APMAP Adipocyte plasma membrane-associated protein, Homo sapiens (entries 1 to 258 of 1290)

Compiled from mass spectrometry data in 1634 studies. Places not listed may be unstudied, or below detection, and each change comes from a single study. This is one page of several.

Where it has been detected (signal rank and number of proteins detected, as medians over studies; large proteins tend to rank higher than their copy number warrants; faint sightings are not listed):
dentate gyrus  rank 100 of 4900 (1 study)
KM12SM cells  rank 130 of 6700 (1 study)
451Lu cells  rank 100 of 4000 (1 study)
iPSC-derived cardioids  rank 120 of 4600 (1 study)
blood neutrophils  rank 100 of 3500 (10 studies, middle half 96 to 120)
KM12C cells  rank 150 of 6800 (1 study)
neutrophils  rank 98 of 2900 (5 studies, 80 to 740)
placenta barrier model  rank 160 of 7000 (1 study)
NCI-H660 cells  rank 180 of 9500 (1 study)
skin tumor  rank 170 of 6500 (1 study)
cultured adipocytes  rank 170 of 6000 (1 study)
low-density neutrophils  rank 130 of 3200 (1 study)
hepatic stellate cells  rank 190 of 6400 (1 study)
thyroid gland  rank 150 of 4000 (3 studies, 100 to 260)
proximal tubular epithelial cells  rank 200 of 6400 (1 study)
TT cells  rank 230 of 8100 (1 study)
adipocytes  rank 160 of 3700 (2 studies, 66 to 250)
pancreatic β-like cell spheroids  rank 130 of 2400 (1 study)
SW1463 cells  rank 250 of 8600 (1 study)
liver spheroids  rank 170 of 3700 (2 studies, 150 to 190)
MKN45 cells  rank 140 of 2400 (1 study)
valve interstitial cells  rank 250 of 7600 (1 study)
pleura  rank 220 of 5500 (1 study)
mammary xenograft tumor (Homo sapiens with Mus musculus)  rank 270 of 8100 (1 study)
temporal artery  rank 200 of 4200 (1 study)
LX-2 cells  rank 270 of 7300 (2 studies, 170 to 360)
thoracic aorta  rank 260 of 6800 (1 study)
peripheral blood AML blasts  rank 240 of 5500 (1 study)
SK-MEL-28 cells  rank 270 of 7000 (2 studies, 260 to 270)
OMM2.3 cells  rank 180 of 3300 (1 study)
HepAD38 cells  rank 210 of 4400 (1 study)
cardiac microtissue  rank 190 of 3300 (1 study)
RH36 cells  rank 220 of 4300 (1 study)
endometrial organoids  rank 110 of 1100 (1 study)
liver sinusoidal endothelial cells  rank 280 of 6800 (1 study)
N/TERT-1 keratinocytes  rank 280 of 6900 (1 study)
astrocytes (Homo sapiens with Human immunodeficiency virus 1 with Severe acute respiratory syndrome coronavirus 2)  rank 250 of 5600 (1 study)
glioblastoma stem cells  rank 190 of 2900 (2 studies, 130 to 240)
HGEK-16 gingival keratinocytes (Homo sapiens with Aggregatibacter actinomycetemcomitans)  rank 200 of 3300 (1 study)
AML blasts  rank 270 of 5800 (2 studies, 210 to 330)
astrocytes (Homo sapiens with Severe acute respiratory syndrome coronavirus 2)  rank 270 of 5600 (1 study)
3D bone model  rank 210 of 3300 (1 study)
H4 cells  rank 260 of 5100 (1 study)
SF188 cells  rank 200 of 2800 (1 study)
primary hepatocytes  rank 270 of 4900 (3 studies, 250 to 400)
urothelial tumor cells  rank 240 of 3700 (1 study)
blood outgrowth endothelial cells  rank 360 of 8300 (1 study)
pelvis  rank 290 of 5400 (1 study)
EA.hy926 cells  rank 350 of 7900 (2 studies, 130 to 580)
occipital artery  rank 260 of 4200 (1 study)
testis  rank 250 of 3900 (2 studies, 170 to 330)
cortical organoids  rank 280 of 4800 (5 studies, 180 to 530)
LS1034 cells  rank 360 of 7900 (1 study)
HPAF-II cells  rank 210 of 2700 (3 studies, 170 to 520)
iPSC-derived microglia  rank 280 of 4800 (4 studies, 280 to 480)
1411H cells  rank 190 of 2100 (1 study)
OVCAR-3 cells  rank 350 of 7300 (3 studies, 340 to 390)
QH cells  rank 250 of 3500 (1 study)
NCI-H1650 cells  rank 240 of 3300 (1 study)
HepG2 cells  rank 320 of 5800 (21 studies, middle half 190 to 400)
BT-549 cells  rank 330 of 5900 (4 studies, 240 to 1700)
peripheral blood leukemia cells  rank 320 of 5600 (3 studies, 280 to 330)
cholangiocytes  rank 370 of 7500 (1 study)
HGEK-16 gingival keratinocytes (Homo sapiens with Aggregatibacter aphrophilus with Aggregatibacter actinomycetemcomitans)  rank 250 of 3300 (1 study)
liver  rank 290 of 4700 (21 studies, middle half 230 to 380)
MDA-MB-435 cells  rank 190 of 2000 (1 study)
rectal cancer  rank 270 of 4000 (1 study)
SW480 cells  rank 350 of 6500 (9 studies, middle half 260 to 530)
placenta  rank 190 of 2000 (2 studies, 180 to 210)
induced neurons  rank 330 of 5900 (5 studies, 260 to 790)
HepaRG cells  rank 210 of 2200 (3 studies, 200 to 390)
RCC4 cells  rank 350 of 6300 (1 study)
liver metastasis  rank 370 of 7000 (1 study)
bladder cancer cell lines  rank 310 of 4900 (1 study)
WI-38 cells  rank 220 of 2500 (1 study)
patient-derived glioblastoma cells  rank 290 of 4100 (1 study)
lung adenocarcinoma cells  rank 340 of 5600 (3 studies, 310 to 2000)
HGEK-16 gingival keratinocytes (Homo sapiens with Aggregatibacter aphrophilus)  rank 260 of 3300 (1 study)
BxPC-3 cells  rank 260 of 3300 (3 studies, 260 to 550)
SCaBER cells  rank 340 of 5400 (1 study)
vertebra  rank 350 of 5700 (1 study)
KYSE-270 cells  rank 420 of 8300 (1 study)
patient-derived tumoroids  rank 380 of 6600 (1 study)
cytotrophoblast progenitor cells  rank 250 of 2900 (1 study)
pericytes  rank 380 of 6500 (1 study)
cardiac endothelial cells  rank 430 of 8400 (1 study)
iPSC-derived endothelial cells  rank 380 of 6700 (1 study)
liver endothelial cells  rank 430 of 8400 (1 study)
urothelial tumoroids  rank 290 of 3800 (1 study)
pancreatic cancer cells  rank 370 of 6300 (3 studies, 360 to 730)
subcutaneous adipose tissue  rank 260 of 3100 (4 studies, 210 to 340)
C3A cells  rank 280 of 3400 (1 study)
HGEK-16 gingival keratinocytes  rank 270 of 3100 (1 study)
maternal-fetal contact region  rank 170 of 1200 (1 study)
brown adipocytes  rank 270 of 3100 (1 study)
GAMG cells  rank 400 of 7000 (2 studies, 240 to 560)
gastric tumor tissue  rank 190 of 1500 (1 study)
high-grade glioma  rank 290 of 3500 (2 studies, 140 to 430)
NCH82 cells  rank 250 of 2600 (1 study)
neural stem cells  rank 450 of 8400 (2 studies, 440 to 460)
SK-MEL-239 cells  rank 340 of 4700 (1 study)
iPSC-derived astrocytes  rank 410 of 6800 (4 studies, 140 to 700)
SK-MEL-2 cells  rank 400 of 6600 (1 study)
HFE145 cells  rank 240 of 2400 (1 study)
iPSC-derived midbrain dopaminergic neurons  rank 410 of 6800 (2 studies, 390 to 420)
HBLAK cells  rank 240 of 2400 (1 study)
lung endothelial cells  rank 460 of 8500 (1 study)
hTERT-BJ-5ta fibroblasts  rank 240 of 2300 (1 study)
cultured cancer cells  rank 460 of 8300 (1 study)
SK-MEL-147 cells  rank 450 of 8000 (1 study)
CD4+CCR6+ T cells  rank 350 of 5000 (1 study)
perirhinal cortex  rank 360 of 4900 (1 study)
HSMM-C3 cells  rank 330 of 4100 (1 study)
telencephalic organoids  rank 400 of 5900 (1 study)
hepatocytes  rank 310 of 3500 (7 studies, 120 to 440)
placental villi  rank 300 of 3200 (1 study)
RD cells  rank 460 of 7700 (2 studies, 220 to 700)
jejunal enteroids  rank 430 of 6700 (1 study)
thyroid  rank 230 of 1900 (3 studies, 190 to 480)
Huh-7 Lunet cells  rank 270 of 2700 (1 study)
skull  rank 340 of 4200 (2 studies, 300 to 390)
myospheres  rank 260 of 2500 (1 study)
adipose tissue mast cells  rank 290 of 3000 (1 study)
granulosa cells  rank 340 of 4000 (4 studies, 250 to 470)
iPSC-derived astrocytes (Homo sapiens with JC polyomavirus)  rank 470 of 7600 (1 study)
Purkinje cells  rank 320 of 3400 (1 study)
CA1 region of hippocampus  rank 400 of 5300 (1 study)
brain endothelial cells  rank 510 of 8500 (1 study)
peripheral blood leukocytes  rank 350 of 4100 (1 study)
visceral adipose tissue  rank 260 of 2300 (3 studies, 210 to 360)
neuroepithelial stem cells  rank 310 of 3200 (1 study)
gingival crevicular fluid (Homo sapiens with microbial community)  rank 270 of 2500 (1 study)
kidney endothelial cells  rank 510 of 8500 (1 study)
HFF-1 cells (Homo sapiens with Human betaherpesvirus 5)  rank 400 of 5100 (1 study)
SCC61 cells  rank 330 of 3300 (1 study)
LGG275 astrocytoma cells  rank 420 of 5300 (1 study)
macrophages  rank 350 of 3600 (2 studies, 150 to 540)
astrocytes  rank 360 of 4000 (3 studies, 250 to 370)
SNU-387 cells  rank 460 of 6300 (2 studies, 440 to 480)
DKFZ-BT66 cells  rank 440 of 5700 (1 study)
skin mast cells  rank 310 of 2900 (1 study)
LPS141 cells  rank 470 of 6600 (1 study)
osteoblasts  rank 490 of 7100 (1 study)
CuFi-5 cells  rank 360 of 3700 (1 study)
OE19 cells  rank 330 of 3200 (1 study)
brain microvascular endothelial cells  rank 410 of 4900 (5 studies, 320 to 580)
HCCLM3 cells  rank 460 of 5800 (1 study)
monocyte-derived mature dendritic cells (Homo sapiens with Human alphaherpesvirus 1)  rank 370 of 3900 (1 study)
coronary artery endothelial cells  rank 380 of 3900 (4 studies, 270 to 600)
iPSC-derived neural cells  rank 550 of 8300 (1 study)
ovarian carcinoma  rank 400 of 4400 (1 study)
osteosarcoma cells  rank 510 of 7100 (1 study)
hepatocyte spheroids  rank 340 of 3200 (3 studies, 220 to 420)
A549 cells (Homo sapiens with Influenza A virus)  rank 510 of 7100 (4 studies, 420 to 600)
OMM2.5 cells  rank 350 of 3400 (1 study)
A549 cells  rank 480 of 6200 (31 studies, middle half 410 to 680)
HUVEC  rank 480 of 6000 (7 studies, 360 to 730)
aortic endothelial cells  rank 480 of 6100 (2 studies, 480 to 490)
leukocytes  rank 180 of 880 (1 study)
temporal cortex  rank 430 of 4800 (2 studies, 340 to 520)
iPSC-derived dopaminergic neurons  rank 580 of 8800 (1 study)
bile duct  rank 330 of 2800 (2 studies, 89 to 570)
internal thoracic artery endothelial cells  rank 340 of 3000 (1 study)
white blood cells  rank 290 of 2100 (2 studies, 260 to 310)
craniopharyngioma  rank 380 of 3600 (1 study)
Huh7 cells (Homo sapiens with MERS coronavirus)  rank 530 of 6900 (1 study)
bone marrow  rank 400 of 3800 (2 studies, 370 to 420)
pericytes (Homo sapiens with Human immunodeficiency virus 1 with Severe acute respiratory syndrome coronavirus 2)  rank 520 of 6500 (1 study)
PNT1A cells  rank 470 of 5300 (1 study)
entorhinal cortex  rank 450 of 4800 (1 study)
OV231 cells  rank 550 of 7200 (1 study)
LN-229 cells  rank 290 of 2000 (2 studies, 230 to 340)
monocyte-derived mature dendritic cells (Homo sapiens with Human alphaherpesvirus 2)  rank 400 of 3900 (1 study)
monocytes (Homo sapiens with Zika virus)  rank 350 of 2800 (1 study)
HT-29 cells  rank 550 of 7100 (6 studies, 390 to 1800)
HCC38 cells  rank 200 of 960 (1 study)
SW1990 cells  rank 550 of 7000 (1 study)
cortical plate  rank 330 of 2600 (1 study)
AGS cells  rank 480 of 5300 (3 studies, 260 to 600)
neurons  rank 500 of 5800 (1 study)
NP/inner annulus fibrosus  rank 210 of 990 (1 study)
A549 cells (Homo sapiens with Human adenovirus C serotype 5)  rank 490 of 5600 (1 study)
retinal pigment epithelium  rank 560 of 7100 (1 study)
mature monocyte-derived dendritic cells (Homo sapiens with human herpesvirus 1)  rank 410 of 3800 (1 study)
enteroids  rank 530 of 6300 (1 study)
Huh7 cells (Homo sapiens with SARS coronavirus)  rank 530 of 6500 (1 study)
glioma stem cells  rank 560 of 7000 (3 studies, 300 to 740)
limbal epithelial stem cells  rank 430 of 4100 (1 study)
2-cell embryo  rank 520 of 6100 (1 study)
adrenal gland  rank 530 of 6300 (3 studies, 470 to 1300)
ME-1 cells  rank 510 of 5800 (1 study)
giant cell tumor of bone cells  rank 560 of 7000 (1 study)
293T cells (Homo sapiens with Severe acute respiratory syndrome coronavirus 2)  rank 580 of 7600 (1 study)
NB1 cells  rank 610 of 8300 (2 studies, 430 to 800)
induced hepatocytes  rank 510 of 5900 (1 study)
mature monocyte-derived dendritic cells (Homo sapiens with human herpesvirus 2)  rank 420 of 3800 (1 study)
fibroblasts  rank 510 of 5700 (6 studies, 240 to 1100)
A549 cells (Homo sapiens with Influenza B virus)  rank 490 of 5300 (1 study)
trophectoderm stem cells  rank 370 of 3000 (1 study)
PC-3 cells  rank 520 of 5800 (10 studies, middle half 410 to 720)
leukemic stem/progenitor cells  rank 600 of 7800 (1 study)
skeletal muscle organoids  rank 210 of 920 (1 study)
CD8+ CAR-T cells  rank 550 of 6400 (1 study)
ovarian tumor  rank 590 of 7300 (3 studies, 540 to 620)
podocytes  rank 360 of 2700 (2 studies, 220 to 490)
NUGC-4 cells  rank 340 of 2300 (1 study)
liver microtissues  rank 250 of 1300 (1 study)
dermal fibroblasts  rank 510 of 5300 (10 studies, middle half 340 to 1100)
A549-ACE2 cells  rank 530 of 5700 (3 studies, 420 to 1300)
1321N1 cells  rank 730 of 11000 (1 study)
LNCaP cells  rank 500 of 5000 (8 studies, middle half 380 to 600)
A549-ACE2 cells (Homo sapiens with Severe acute respiratory syndrome coronavirus 2)  rank 530 of 5700 (3 studies, 450 to 1300)
gastric cancer cell lines  rank 610 of 7500 (1 study)
SGBS preadipocytes  rank 360 of 2600 (1 study)
medulloblastoma tumor  rank 640 of 8300 (1 study)
Ishikawa cells  rank 520 of 5400 (2 studies, 480 to 560)
lentoid bodies  rank 660 of 8700 (1 study)
pelvis bone marrow  rank 530 of 5500 (1 study)
hepatocyte-like cells  rank 410 of 3300 (1 study)
ARPE-19 cells  rank 580 of 6600 (2 studies, 390 to 770)
differentiated neurons  rank 410 of 3200 (1 study)
WPMY-1 cells  rank 400 of 3100 (1 study)
pancreatic tumor epithelium  rank 400 of 3200 (1 study)
melanoma  rank 620 of 7300 (3 studies, 380 to 760)
carotid atherosclerotic plaque  rank 400 of 3000 (2 studies, 270 to 520)
iPSC-derived neurons  rank 590 of 6800 (6 studies, 400 to 1200)
pericytes (Homo sapiens with Severe acute respiratory syndrome coronavirus 2)  rank 580 of 6500 (1 study)
sonicate fluid  rank 380 of 2700 (1 study)
double-positive cells  rank 550 of 5800 (1 study)
OVSAHO cells  rank 510 of 5000 (1 study)
hCMEC/D3 cells  rank 540 of 5500 (2 studies, 280 to 790)
gingival epithelial cells  rank 250 of 1100 (1 study)
chorionic villi  rank 250 of 1100 (2 studies, 160 to 340)
acute myeloid leukemia cells  rank 480 of 4300 (1 study)
prostate cancer cells  rank 500 of 4500 (4 studies, 200 to 1300)
medulloblastoma  rank 650 of 7700 (2 studies, 630 to 670)
metastatic pancreatic ductal adenocarcinoma tumor  rank 620 of 7000 (1 study)
synovial membrane  rank 620 of 7000 (1 study)
ERα-CALUX cells  rank 510 of 4700 (1 study)
pancreatic ductal adenocarcinoma xenograft (Homo sapiens with Mus musculus)  rank 390 of 2800 (1 study)
blood  rank 430 of 3400 (1 study)
U251 cells  rank 550 of 5400 (3 studies, 540 to 640)
PSN1 cells  rank 710 of 8900 (1 study)
endothelial colony forming cells  rank 690 of 8300 (1 study)
OE33 cells  rank 510 of 4600 (2 studies, 460 to 560)
bone marrow mesenchymal stromal cells  rank 530 of 4800 (2 studies, 380 to 680)
A549-ACE2 cells (Homo sapiens with Severe acute respiratory syndrome-related coronavirus)  rank 570 of 5700 (1 study)
amniotic fluid cells  rank 400 of 2700 (1 study)
U2OS cells  rank 530 of 4800 (20 studies, middle half 380 to 720)
cerebellum  rank 460 of 3700 (5 studies, 180 to 660)
substantia nigra  rank 530 of 4800 (3 studies, 410 to 920)
peripheral blood mononuclear cells  rank 590 of 5900 (5 studies, 370 to 870)
mature monocyte-derived dendritic cells  rank 470 of 3800 (1 study)
iPSC-derived macrophages  rank 510 of 4500 (4 studies, 270 to 880)
fibroblasts (Homo sapiens with Human betaherpesvirus 5)  rank 640 of 6900 (1 study)
HT-1080 cells  rank 550 of 5000 (5 studies, 350 to 770)
monocyte-derived mature dendritic cells  rank 480 of 3900 (1 study)
HFF cells infected with parasites (Toxoplasma gondii with Homo sapiens)  rank 490 of 4000 (1 study)